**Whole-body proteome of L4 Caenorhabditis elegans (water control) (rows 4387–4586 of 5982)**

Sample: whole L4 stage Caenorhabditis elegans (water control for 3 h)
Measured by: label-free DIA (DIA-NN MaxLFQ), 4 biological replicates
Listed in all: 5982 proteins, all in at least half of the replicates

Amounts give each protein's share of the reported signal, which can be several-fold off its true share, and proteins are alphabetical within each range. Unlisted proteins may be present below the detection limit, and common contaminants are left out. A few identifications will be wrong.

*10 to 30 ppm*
{"id": "AC3.8", "protein": "Glucuronosyltransferase"}
{"id": "ark-1", "protein": "Ack-related non-receptor tyrosine kinase"}
{"id": "atp-6", "protein": "ATP synthase subunit a"}
{"id": "B0001.3a", "protein": ""}
{"id": "B0464.9", "protein": "Probable protein phosphatase methylesterase 1"}
{"id": "B0564.2a", "protein": "Fe2OG dioxygenase domain-containing protein"}
{"id": "bam-2", "protein": "Neurexin-related protein bam-2"}
{"id": "best-17", "protein": "Bestrophin homolog 17"}
{"id": "C04F12.3", "protein": "Death domain-containing protein"}
{"id": "C06G1.1a", "protein": "BPI2 domain-containing protein"}
{"id": "C06H5.1", "protein": "F-box domain-containing protein"}
{"id": "C07H4.2", "protein": "Chloride channel protein"}
{"id": "C08F8.3a", "protein": ""}
{"id": "C15B12.1", "protein": "Putative sarcosine oxidase"}
{"id": "C15C7.2", "protein": "GRIP domain-containing protein"}
{"id": "C16C8.2", "protein": ""}
{"id": "C17H12.13a", "protein": ""}
{"id": "C25F9.4", "protein": "SNF2-rel_dom domain-containing protein"}
{"id": "C27A7.5a", "protein": "Asparaginase"}
{"id": "C27H5.2a", "protein": "TDP43_N domain-containing protein"}
{"id": "C28C12.4", "protein": "DUF148 domain-containing protein"}
{"id": "C30B5.4", "protein": "RRM domain-containing protein"}
{"id": "C33C12.9", "protein": "MTS domain-containing protein"}
{"id": "C34C12.7", "protein": "Uncharacterized protein C34C12.7"}
{"id": "C35A5.3", "protein": "MFS domain-containing protein"}
{"id": "C45G3.1", "protein": "Calponin-homology (CH) domain-containing protein"}
{"id": "C47E12.6", "protein": "MAM domain-containing protein"}
{"id": "C53B4.3", "protein": "MFS domain-containing protein"}
{"id": "C54E4.5", "protein": "Inositol oxygenase"}
{"id": "cam-1", "protein": "Tyrosine-protein kinase receptor cam-1"}
{"id": "capg-1", "protein": "Condensin complex subunit capg-1"}
{"id": "ced-6", "protein": "Cell death protein 6"}
{"id": "ceeh-1", "protein": "Epoxide hydrolase 1"}
{"id": "ckb-1", "protein": "Choline kinase B1"}
{"id": "col-39", "protein": "Cuticle collagen 39"}
{"id": "csc-1", "protein": "Chromosome segregation and cytokinesis defective protein 1"}
{"id": "ctc-1", "protein": "Cytochrome c oxidase subunit 1"}
{"id": "cyb-1", "protein": "G2/mitotic-specific cyclin-B1"}
{"id": "D2096.4a", "protein": "UDP-glucuronate decarboxylase"}
{"id": "ddo-1", "protein": "D-aspartate oxidase 1"}
{"id": "div-1", "protein": "DNA polymerase alpha subunit B"}
{"id": "E01A2.4", "protein": "Nkap_C domain-containing protein"}
{"id": "E01A2.5a", "protein": "Diphthine--ammonia ligase"}
{"id": "efr-3", "protein": "Protein EFR3 homolog"}
{"id": "emb-30", "protein": "Abnormal embryogenesis protein 30"}
{"id": "F01G10.7", "protein": "Lipase"}
{"id": "F08B4.1a", "protein": "VWFA domain-containing protein"}
{"id": "F08G12.1", "protein": ""}
{"id": "F09E5.17", "protein": ""}
{"id": "F11A10.6a", "protein": ""}
{"id": "F11C1.3", "protein": ""}
{"id": "F13D11.3", "protein": ""}
{"id": "F13G3.7a", "protein": ""}
{"id": "F14F3.2", "protein": "Arf-GAP domain-containing protein"}
{"id": "F21H7.5", "protein": "Major sperm protein"}
{"id": "F25H9.6", "protein": "Flavoprotein domain-containing protein"}
{"id": "F25H9.7a", "protein": "Succinate dehydrogenase assembly factor 3"}
{"id": "F28F5.3a", "protein": ""}
{"id": "F32B4.2", "protein": ""}
{"id": "F33D4.4", "protein": "Putative sphingolipid delta(4)-desaturase"}
{"id": "F33G12.7", "protein": ""}
{"id": "F35A5.8c", "protein": "BAR domain-containing protein"}
{"id": "F35E12.7a", "protein": "CUB_2 domain-containing protein"}
{"id": "F36A2.2", "protein": "Dus domain-containing protein"}
{"id": "F40F9.7a", "protein": "CBFD_NFYB_HMF domain-containing protein"}
{"id": "F40G9.1", "protein": ""}
{"id": "F41B4.1", "protein": ""}
{"id": "F42A10.3", "protein": ""}
{"id": "F46G10.5a", "protein": "SSD domain-containing protein"}
{"id": "F48C1.1a", "protein": "Alpha-mannosidase"}
{"id": "F49C12.7a", "protein": "CHK domain-containing protein"}
{"id": "F52C9.7", "protein": ""}
{"id": "F52D1.3a", "protein": ""}
{"id": "F53C3.13d", "protein": "acidPPc domain-containing protein"}
{"id": "F53G2.7", "protein": "CDK-activating kinase assembly factor MAT1"}
{"id": "F53H8.3", "protein": "MFS domain-containing protein"}
{"id": "F54D11.4", "protein": ""}
{"id": "F54F2.7", "protein": "Uncharacterized protein F54F2.7"}
{"id": "F55A12.2c", "protein": ""}
{"id": "F55A3.1", "protein": "RING-CH-type domain-containing protein"}
{"id": "F55C12.1a", "protein": "FIP-RBD domain-containing protein"}
{"id": "F55F8.4", "protein": "Cir_N domain-containing protein"}
{"id": "F55G11.2", "protein": "CUB_2 domain-containing protein"}
{"id": "F57B7.2a", "protein": "SCP domain-containing protein"}
{"id": "F58B3.7", "protein": "Splicing factor 45"}
{"id": "F58H1.8", "protein": ""}
{"id": "fat-5", "protein": "Delta(9)-fatty-acid desaturase fat-5"}
{"id": "fbxl-1", "protein": "F-box/LRR-repeat protein fbxl-1"}
{"id": "frh-1", "protein": "Frataxin, mitochondrial"}
{"id": "fzy-1", "protein": "WD repeat-containing protein fzy-1"}
{"id": "gei-17", "protein": "E3 SUMO-protein ligase gei-17"}
{"id": "gpa-7", "protein": "Guanine nucleotide-binding protein alpha-7 subunit"}
{"id": "H28G03.1a", "protein": ""}
{"id": "H37N21.1", "protein": "Protein kinase domain-containing protein"}
{"id": "him-10", "protein": "Kinetochore protein Nuf2 homolog"}
{"id": "hlb-1", "protein": "Liprin-beta homolog"}
{"id": "hlh-30", "protein": "Helix-loop-helix protein 30"}
{"id": "iglr-2", "protein": "Immunoglobulin domain and leucine-rich repeat-containing protein 2"}
{"id": "inx-6", "protein": "Innexin-6"}
{"id": "K07E1.1", "protein": "Probable inactive acireductone dioxygenase 2"}
{"id": "K07E3.1", "protein": ""}
{"id": "K07H8.1", "protein": "Tubulin-specific chaperone E"}
{"id": "K08E7.5a", "protein": ""}
{"id": "K08F4.3", "protein": "Translocon-associated protein subunit beta"}
{"id": "K09E9.2", "protein": ""}
{"id": "K11D9.3", "protein": "MFS domain-containing protein"}
{"id": "kin-18", "protein": "Serine/threonine-protein kinase SULU"}
{"id": "ldb-1", "protein": "LIM domain-binding protein 1"}
{"id": "let-4", "protein": "Leucine-rich repeat-containing protein let-4"}
{"id": "lin-29", "protein": "Zinc finger transcription factor lin-29"}
{"id": "M01E5.2", "protein": "OBG-type G domain-containing protein"}
{"id": "M02B7.4a", "protein": ""}
{"id": "M116.5", "protein": ""}
{"id": "M18.8", "protein": "Palmitoyltransferase"}
{"id": "mbk-1", "protein": "Dual specificity tyrosine-phosphorylation-regulated kinase mbk-1"}
{"id": "mbk-2", "protein": "Dual specificity tyrosine-phosphorylation-regulated kinase mbk-2"}
{"id": "mdt-30", "protein": "Glutamine/asparagine-rich protein mdt-30"}
{"id": "mdt-8", "protein": "Mediator of RNA polymerase II transcription subunit 8"}
{"id": "mfap-1", "protein": "Microfibrillar-associated protein 1"}
{"id": "micu-1", "protein": "Calcium uptake protein 1 homolog, mitochondrial"}
{"id": "mut-7", "protein": "Exonuclease mut-7"}
{"id": "nas-15", "protein": "Zinc metalloproteinase nas-15"}
{"id": "nhr-49", "protein": "Nuclear hormone receptor family member nhr-49"}
{"id": "oxy-4", "protein": "Probable cytosolic Fe-S cluster assembly factor oxy-4"}
{"id": "panl-2", "protein": "PolyA-specific ribonuclease subunit panl-2"}
{"id": "pcs-1", "protein": "Glutathione gamma-glutamylcysteinyltransferase"}
{"id": "ppfr-1", "protein": "Serine/threonine-protein phosphatase 4 regulatory subunit 1"}
{"id": "pqn-41", "protein": "Polyglutamine-repeat protein pqn-41"}
{"id": "pri-2", "protein": "DNA primase large subunit"}
{"id": "R01H10.7", "protein": ""}
{"id": "R08D7.4", "protein": "Uncharacterized protein R08D7.4"}
{"id": "R08F11.1a", "protein": "Non-lysosomal glucosylceramidase"}
{"id": "R09E10.5", "protein": "Uncharacterized protein R09E10.5"}
{"id": "rtcb-1", "protein": "RNA-splicing ligase RtcB homolog"}
{"id": "scpl-1", "protein": "CTD small phosphatase-like protein 1"}
{"id": "sid-2", "protein": "Systemic RNA interference defective protein 2"}
{"id": "sid-3", "protein": "Tyrosine-protein kinase sid-3"}
{"id": "sin-3", "protein": "Paired amphipathic helix protein sin-3"}
{"id": "smu-2", "protein": "Smu-2 suppressor of mec-8 and unc-52 protein"}
{"id": "sos-1", "protein": "Son of sevenless homolog"}
{"id": "suro-1", "protein": "Putative carboxypeptidase suro-1"}
{"id": "T04A8.8", "protein": "Rad60-SLD domain-containing protein"}
{"id": "T04A8.9", "protein": "J domain-containing protein"}
{"id": "T04F3.1a", "protein": "Aminotran_1_2 domain-containing protein"}
{"id": "T06D8.10", "protein": ""}
{"id": "T07F12.1", "protein": "Steroid-phosphate phosphatase"}
{"id": "T08A9.1", "protein": "ATG11 domain-containing protein"}
{"id": "T08B1.6", "protein": "Long-chain-fatty-acid--CoA ligase"}
{"id": "T11B7.3a", "protein": "Col_cuticle_N domain-containing protein"}
{"id": "T12D8.3", "protein": "Acyl-CoA-binding domain-containing protein 6"}
{"id": "T18D3.3a", "protein": ""}
{"id": "T23H2.3", "protein": ""}
{"id": "T26C5.3a", "protein": ""}
{"id": "T28A11.21", "protein": "F-box domain-containing protein"}
{"id": "T28C6.8", "protein": "Brain protein I3"}
{"id": "tbb-4", "protein": "Tubulin beta-4 chain"}
{"id": "ttll-5", "protein": "Tubulin polyglutamylase ttll-5"}
{"id": "unc-40", "protein": "Netrin receptor unc-40"}
{"id": "vhp-1", "protein": "Tyrosine-protein phosphatase vhp-1"}
{"id": "VM106R.1", "protein": "BTB domain-containing protein"}
{"id": "vps-34", "protein": "Phosphatidylinositol 3-kinase catalytic subunit type 3"}
{"id": "W02B12.8a", "protein": "Rho-GAP domain-containing protein"}
{"id": "W05F2.6a", "protein": ""}
{"id": "W06H8.8j", "protein": "Titin homolog"}
{"id": "Y105E8A.21a", "protein": ""}
{"id": "Y106G6H.1", "protein": ""}
{"id": "Y111B2A.8a", "protein": ""}
{"id": "Y17G7B.17", "protein": ""}
{"id": "Y24D9A.1a", "protein": "Occludin_ELL domain-containing protein"}
{"id": "Y26E6A.3", "protein": ""}
{"id": "Y32H12A.8a", "protein": "WD_REPEATS_REGION domain-containing protein"}
{"id": "Y34B4A.8b", "protein": "Rho-GAP domain-containing protein"}
{"id": "Y46G5A.5", "protein": "CDP-diacylglycerol--inositol 3-phosphatidyltransferase"}
{"id": "Y47A7.2", "protein": ""}
{"id": "Y47D3A.15", "protein": "AMPKBI domain-containing protein"}
{"id": "Y48G10A.4a", "protein": ""}
{"id": "Y49E10.16a", "protein": "Lipase_3 domain-containing protein"}
{"id": "Y54E10A.14b", "protein": "Rhomboid domain-containing protein"}
{"id": "Y54E10BR.2", "protein": ""}
{"id": "Y59C2A.2a", "protein": ""}
{"id": "Y60A3A.14", "protein": "UDP-N-acetylglucosamine--dolichyl-phosphate N-acetylglucosaminephosphotransferase"}
{"id": "Y62E10A.8a", "protein": "Phosducin domain-containing protein"}
{"id": "Y66D12A.15", "protein": "General transcription and DNA repair factor IIH helicase subunit XPB"}
{"id": "Y69A2AR.6", "protein": "V-SNARE coiled-coil homology domain-containing protein"}
{"id": "Y69H2.3a", "protein": ""}
{"id": "Y70C5C.1", "protein": ""}
{"id": "Y73B6BL.4", "protein": "PNPLA domain-containing protein"}
{"id": "Y73F8A.24a", "protein": "General transcription factor IIH subunit 4"}
{"id": "Y75B8A.31", "protein": "FAM172 family protein homolog Y75B8A.31"}
{"id": "Y87G2A.4", "protein": "Small monomeric GTPase"}
{"id": "ZC247.2", "protein": ""}
{"id": "ZC410.5a", "protein": ""}
{"id": "ZK265.7", "protein": ""}
{"id": "ZK418.4", "protein": ""}
{"id": "ZK632.2", "protein": "Uncharacterized protein ZK632.2"}
{"id": "ZK662.6", "protein": ""}
{"id": "ZK669.5a", "protein": ""}
{"id": "ZK682.5", "protein": ""}
{"id": "ZK795.1", "protein": "Kinase"}
{"id": "znfx-1", "protein": "NFX1-type zinc finger-containing protein 1 homolog"}